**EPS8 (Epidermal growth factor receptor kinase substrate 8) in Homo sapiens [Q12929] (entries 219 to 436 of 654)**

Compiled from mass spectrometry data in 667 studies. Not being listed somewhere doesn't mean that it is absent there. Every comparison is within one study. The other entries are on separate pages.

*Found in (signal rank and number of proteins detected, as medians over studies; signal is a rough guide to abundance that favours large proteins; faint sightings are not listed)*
mitral valve: rank 1700 of 3000 (1 study)
jejunal enteroids: rank 2600 of 6700 (1 study)
pancreatic tumor epithelium: rank 1800 of 3200 (1 study)
PEO1 cells: rank 2500 of 6300 (1 study)
SW48 cells: rank 1800 of 3400 (1 study)
BeWo b30 cells: rank 2000 of 4000 (1 study)
luminal progenitor cells: rank 2400 of 5800 (1 study)
cholangiocytes: rank 2800 of 7500 (1 study)
aortic endothelial cells: rank 3000 of 8600 (1 study)
infrarenal aorta: rank 1600 of 2300 (1 study)
HT-1080 cells: rank 2500 of 6200 (4 studies, 1600 to 3000)
ovarian carcinoma: rank 2100 of 4400 (1 study)
HaCaT cells: rank 3000 of 8400 (3 studies, 2200 to 5500)
tumor pericytes: rank 2400 of 5600 (1 study)
liver spheroids: rank 2500 of 5900 (1 study)
pancreatic ductal adenocarcinoma xenograft (Homo sapiens with Mus musculus): rank 1700 of 2800 (1 study)
U251 cells: rank 2400 of 5400 (3 studies, 2200 to 2700)
MFM223 and MDA-MB-231 cells: rank 2700 of 6900 (1 study)
kidney tubules: rank 2300 of 5000 (1 study)
iPSC-derived microglia: rank 2700 of 6700 (2 studies, 2200 to 3200)
Caki-2 cells: rank 1900 of 3300 (1 study)
SUM159PT cells: rank 2500 of 5600 (5 studies, 1500 to 3100)
PC-3 cells: rank 2900 of 7500 (4 studies, 1600 to 4800)
Merkel cell carcinoma xenograft tumor (Homo sapiens with Mus musculus): rank 3400 of 11000 (1 study)
SUIT-2 cells: rank 1700 of 2500 (1 study)
hepatic stellate cells: rank 2700 of 6400 (1 study)
foreskin fibroblasts: rank 2300 of 4900 (2 studies, 1800 to 2900)
iPSC-derived myoblasts: rank 2600 of 5700 (1 study)
pancreatic stroma: rank 2500 of 5300 (1 study)
colon organoids: rank 2500 of 5400 (2 studies, 2000 to 3000)
HMC3 cells: rank 3100 of 8100 (2 studies, 2500 to 3600)
bile duct: rank 2300 of 4600 (1 study)
H1975 cells: rank 1900 of 3000 (1 study)
valve interstitial cells: rank 3000 of 7600 (1 study)
LS174T cells: rank 2400 of 4700 (2 studies, 1700 to 3000)
A549 cells (Homo sapiens with Influenza A virus): rank 3200 of 8600 (3 studies, 2000 to 3200)
high-grade glioma: rank 2300 of 4600 (1 study)
HFF-1 cells (Homo sapiens with Monkeypox virus): rank 1900 of 3000 (1 study)
low-grade serous ovarian carcinoma cell lines: rank 2500 of 5500 (1 study)
trophoblast stem cells: rank 2300 of 4400 (1 study)
patient-derived tumoroids: rank 2800 of 6600 (1 study)
granulosa cells: rank 2400 of 4600 (3 studies, 1900 to 3000)
SCC61 cells: rank 2000 of 3300 (1 study)
HFFF-TERT fibroblasts (Homo sapiens with Human betaherpesvirus 5): rank 2900 of 7000 (2 studies, 2500 to 3400)
midbrain organoids: rank 2800 of 6300 (1 study)
HAP1 cells: rank 3300 of 8600 (3 studies, 1600 to 5800)
MCF7 and T47D cells: rank 3000 of 7400 (1 study)
THP-1 macrophages: rank 2700 of 5900 (2 studies, 2200 to 3200)
HepAD38 cells: rank 2400 of 4400 (1 study)
myoblasts (Homo sapiens with Zika virus): rank 2000 of 3300 (1 study)
pancreas: rank 2800 of 6300 (2 studies, 2300 to 3300)
head and neck squamous cell carcinoma tumor: rank 3400 of 9200 (1 study)
A549-hACE2 cells: rank 3000 of 6700 (1 study)
SW480 cells: rank 3200 of 7900 (3 studies, 2800 to 4500)
kidney: rank 2400 of 4500 (3 studies, 1500 to 4200)
T47D cells: rank 2700 of 5700 (4 studies, 1500 to 3400)
gingival fibroblasts (Homo sapiens with Human alphaherpesvirus 1): rank 2600 of 5200 (1 study)
esophagus: rank 2500 of 4600 (2 studies, 1800 to 3200)
Ishikawa cells: rank 3000 of 6800 (1 study)
podocytes: rank 2000 of 2900 (1 study)
Flp-In T-REx 293 cells: rank 3300 of 8300 (1 study)
A549 cells (Homo sapiens with Human adenovirus C serotype 5): rank 2800 of 5600 (1 study)
A549-hACE2 cells (Homo sapiens with Severe acute respiratory syndrome coronavirus 2): rank 3000 of 6700 (1 study)
thyroid gland: rank 2400 of 4100 (2 studies, 2200 to 2500)
breast tumor: rank 3000 of 6700 (1 study)
U-87 MG cells: rank 3300 of 7900 (2 studies, 2300 to 4300)
AC16 cells: rank 3000 of 6500 (2 studies, 2600 to 3400)
RH36 cells: rank 2400 of 4300 (1 study)
bronchial epithelial cells: rank 2300 of 3700 (1 study)
NCI-H1568 cells: rank 3200 of 7200 (1 study)
cortical organoids: rank 2600 of 4900 (3 studies, 1500 to 3100)
Huh7 cells (Homo sapiens with Severe acute respiratory syndrome coronavirus 2): rank 3300 of 7600 (1 study)
pleura: rank 2800 of 5500 (1 study)
microglia: rank 3200 of 7200 (1 study)
293T cells (Homo sapiens with Severe acute respiratory syndrome coronavirus 2): rank 3300 of 7600 (1 study)
liver: rank 2700 of 5000 (8 studies, middle half 2400 to 3000)
adipocytes: rank 2100 of 3000 (1 study)
melanoma: rank 3300 of 7300 (3 studies, 1600 to 3400)
293T cells: rank 3300 of 7600 (1 study)
adrenal gland: rank 3200 of 6900 (2 studies, 3100 to 3200)
Caco-2 cells: rank 2800 of 5200 (5 studies, 1400 to 4300)
HSMM-C3 cells: rank 2500 of 4100 (1 study)
EA.hy926 cells: rank 3400 of 7900 (2 studies, 2700 to 4100)
trophectoderm stem cells: rank 2100 of 3000 (1 study)
HepG2 cells: rank 3300 of 7400 (14 studies, middle half 3000 to 4100)
breast: rank 3100 of 6600 (2 studies, 3100 to 3200)
colon: rank 2700 of 4800 (3 studies, 920 to 2900)
lung adenocarcinoma cells: rank 3300 of 7100 (2 studies, 2600 to 3900)
iPSC-derived dopaminergic neurons: rank 3600 of 8800 (1 study)
MIA PaCa-2 cells: rank 3100 of 6400 (4 studies, 2100 to 4300)
OE19 cells: rank 2200 of 3200 (1 study)
lung tumor: rank 3200 of 6600 (3 studies, 1700 to 4400)
lung microvascular endothelial cells: rank 2700 of 4600 (1 study)
heart left ventricle: rank 3200 of 6800 (2 studies, 2900 to 3600)
dermal lymphatic endothelial cells: rank 2700 of 4600 (1 study)
placenta barrier model: rank 3300 of 7000 (1 study)
colorectal tumor: rank 2800 of 5100 (4 studies, 1700 to 3500)
hepatocyte spheroids: rank 2200 of 3200 (1 study)
MRC-5 cells: rank 2400 of 3500 (1 study)
colon mucosa: rank 2700 of 4600 (2 studies, 2500 to 2900)
T-REx-293 cells: rank 3400 of 7100 (2 studies, 2800 to 3900)
retinal pigment epithelium: rank 3400 of 7100 (1 study)
PANC-1 cells: rank 3600 of 7800 (3 studies, 3500 to 4200)
iPSC-derived endothelial cells: rank 3300 of 6700 (1 study)
HaCaT cells (Homo sapiens with Human alphaherpesvirus 1): rank 3100 of 5800 (1 study)
choroid plexus organoids: rank 3200 of 6300 (1 study)
QH cells: rank 2400 of 3500 (1 study)
dermal microvascular endothelial cells: rank 3400 of 6700 (2 studies, 3300 to 3500)
HK-2 cells (Homo sapiens with Severe acute respiratory syndrome coronavirus 2): rank 2700 of 4300 (1 study)
fibroblasts (Homo sapiens with Human betaherpesvirus 5): rank 3500 of 6900 (1 study)
H1299 cells: rank 3600 of 7500 (2 studies, 3100 to 4200)
HFFF2 cells (Homo sapiens with Human betaherpesvirus 5): rank 3500 of 6800 (1 study)
blood outgrowth endothelial cells: rank 3800 of 8300 (1 study)
right atrium: rank 3100 of 5200 (2 studies, 2800 to 3300)
DKFZ-BT66 cells: rank 3200 of 5700 (1 study)
A549-ACE2 cells (Homo sapiens with Severe acute respiratory syndrome-related coronavirus): rank 3200 of 5700 (1 study)
T24 cells: rank 3700 of 7700 (2 studies, 2500 to 5000)
left atrium: rank 3100 of 5300 (1 study)
HEK293 Flp-In cells: rank 3900 of 8400 (1 study)
endothelial colony forming cells: rank 3900 of 8300 (1 study)
HCT-15 cells: rank 3300 of 5900 (2 studies, 2800 to 3800)
JJN-3 cells: rank 4000 of 8400 (1 study)
iPSC-derived astrocytes: rank 3600 of 6800 (4 studies, 1700 to 4800)
primary hepatocytes: rank 3200 of 5400 (2 studies, 3100 to 3400)
RKO cells: rank 3700 of 7200 (2 studies, 3000 to 4500)
MCF10A cells: rank 3600 of 6800 (6 studies, 1200 to 4600)
HUVEC-CS cells: rank 3400 of 5900 (1 study)
U2OS cells: rank 3900 of 7700 (6 studies, 3000 to 5600)
cardiac endothelial cells: rank 4100 of 8400 (1 study)
craniopharyngioma: rank 3200 of 5300 (1 study)
MDA-MB-231-LM2 cells: rank 3400 of 5600 (1 study)
hippocampal graft (Homo sapiens with Mus musculus): rank 3900 of 7600 (1 study)
pancreatic neuroendocrine neoplasm: rank 3800 of 7000 (1 study)
HPNE cells: rank 3200 of 4900 (1 study)
OE33 cells: rank 3100 of 4600 (2 studies, 2300 to 3800)
ES-2 cells: rank 3200 of 4800 (1 study)
DAOY cells: rank 3800 of 7000 (1 study)
iPSC-derived cardiomyocytes: rank 3700 of 6500 (1 study)
HEK293 cells: rank 3900 of 7200 (22 studies, middle half 3300 to 4700)
iPSC-derived retinal pigment epithelium: rank 4000 of 7600 (1 study)
embryoid bodies: rank 3200 of 4700 (1 study)
SK-OV-3 cells: rank 3200 of 4900 (1 study)
brain: rank 3700 of 6300 (1 study)
CaOV3 cells: rank 3300 of 5000 (1 study)
SD-1 cells: rank 3600 of 5700 (1 study)
ERα-CALUX cells: rank 3300 of 4700 (1 study)
prefrontal cortex: rank 4400 of 8500 (1 study)
prostate cancer cells: rank 4400 of 8400 (2 studies, 4300 to 4500)
myocardium: rank 3800 of 6000 (1 study)
HUVEC: rank 4600 of 8900 (2 studies, 4100 to 5000)
BT-474 cells: rank 3700 of 5800 (4 studies, 1500 to 5800)
ovarian tumor: rank 4200 of 7300 (3 studies, 2500 to 5400)
OVCAR-8 cells: rank 3900 of 6300 (2 studies, 3500 to 4400)
VL-17A cells: rank 3900 of 6100 (1 study)
IMR-90 cells: rank 4300 of 7500 (1 study)
iPSC-derived neural cells: rank 4500 of 8300 (1 study)
RCC4 cells: rank 4000 of 6300 (1 study)
thoracic aorta: rank 4100 of 6800 (1 study)
peripheral blood leukemia cells: rank 3700 of 5500 (1 study)
HEK293T cells: rank 4300 of 7200 (17 studies, middle half 3700 to 5000)
differentiated neural progenitor cells: rank 3900 of 5900 (1 study)
skin tumor: rank 4100 of 6500 (1 study)
peripheral blood AML blasts: rank 3800 of 5500 (1 study)
NCI-H2030 cells: rank 4000 of 6200 (1 study)
brain endothelial cells: rank 4700 of 8500 (1 study)
left ventricle: rank 4200 of 6700 (2 studies, 3500 to 4800)
monocyte-derived macrophages: rank 4100 of 6300 (2 studies, 3900 to 4400)
urothelial cells (Homo sapiens with BK polyomavirus): rank 4500 of 7500 (1 study)
Flp-In 293 cells: rank 4600 of 7700 (1 study)
urothelial cells: rank 4600 of 7500 (1 study)
NB1 cells: rank 4900 of 8300 (2 studies, 3900 to 5800)
lung endothelial cells: rank 4900 of 8500 (1 study)
cultured cancer cells: rank 4900 of 8300 (1 study)
cerebral organoids: rank 4600 of 7200 (4 studies, 3100 to 5300)
induced pluripotent stem cells: rank 4600 of 7100 (1 study)
kidney endothelial cells: rank 5000 of 8500 (1 study)
SKOV3-IP1 cells: rank 4400 of 6300 (1 study)
QBI-293 cells: rank 4600 of 7000 (1 study)
embryonic stem cells: rank 5300 of 9000 (1 study)
exocrine pancreas: rank 4700 of 6700 (1 study)
OV81.2 cells: rank 4900 of 7200 (1 study)
OVCAR-3 cells: rank 5400 of 8700 (2 studies, 4600 to 6200)
iPSC-derived neuronal cells: rank 5200 of 7600 (1 study)
SH-SY5Y cells: rank 5600 of 8900 (2 studies, 4900 to 6300)
TT cells: rank 5400 of 8100 (1 study)
NCI-H929 cells: rank 5600 of 8500 (1 study)
LP-1 cells: rank 5600 of 8100 (1 study)
NCI-H660 cells: rank 6500 of 9500 (1 study)

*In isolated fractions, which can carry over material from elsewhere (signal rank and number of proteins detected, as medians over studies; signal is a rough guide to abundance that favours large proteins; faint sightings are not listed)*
LoVo cells, extracellular vesicles: rank 140 of 2000 (1 study)
nasal epithelial cells, mucus: rank 240 of 4000 (1 study)
urine, extracellular vesicles: rank 140 of 1100 (7 studies, 35 to 430)
bronchial epithelial cells, mucus: rank 260 of 4000 (1 study)
fibroblasts, organelles: rank 390 of 6700 (1 study)
fibroblasts, organelles (Homo sapiens with Murine respirovirus): rank 400 of 6700 (1 study)
Capan-2 cells, culture medium: rank 120 of 560 (1 study)
COLO 205 cells, extracellular vesicles: rank 240 of 2100 (1 study)
amniotic fluid, extracellular vesicles: rank 310 of 3400 (3 studies, 130 to 370)
virions (Zaire ebolavirus with Homo sapiens): rank 340 of 3300 (1 study)
bronchial epithelial cells, apical secretome: rank 150 of 500 (1 study)
seminal plasma, extracellular vesicles: rank 210 of 720 (1 study)
aorta, heparin cation exchange peak: rank 340 of 1900 (1 study)
fibroblasts, nucleus: rank 640 of 6600 (1 study)
HCT116 cells, membranes: rank 490 of 3800 (1 study)
Caco-2 cells, extracellular vesicles: rank 330 of 1700 (1 study)
BEAS-2B cells, nucleus: rank 490 of 3600 (1 study)
ARPE-19 cells, early endosomes: rank 420 of 2600 (1 study)
fibroblasts, nucleus (Homo sapiens with Murine respirovirus): rank 690 of 6600 (1 study)
Caco-2 cells, membranes: rank 460 of 2600 (1 study)
PANC-1 cells, extracellular vesicles: rank 520 of 2500 (1 study)
LAPC-4 cells, extracellular vesicles: rank 850 of 5600 (1 study)
fibroblasts, cytosol: rank 960 of 6100 (1 study)
A549 cells, early endosomes (Homo sapiens with Influenza A virus): rank 1100 of 7400 (1 study)
fibroblasts, cytosol (Homo sapiens with Murine respirovirus): rank 990 of 5900 (1 study)
LS1034 cells, culture medium: rank 970 of 5700 (1 study)
Huh7 cells, nucleus: rank 990 of 4200 (1 study)
RPE1 cells, chromatin: rank 1200 of 4600 (1 study)
Huh7 cells, cytoplasm: rank 1500 of 5700 (1 study)
engineered vascular tissue, ECM-enriched extract (guanidine): rank 1800 of 7800 (1 study)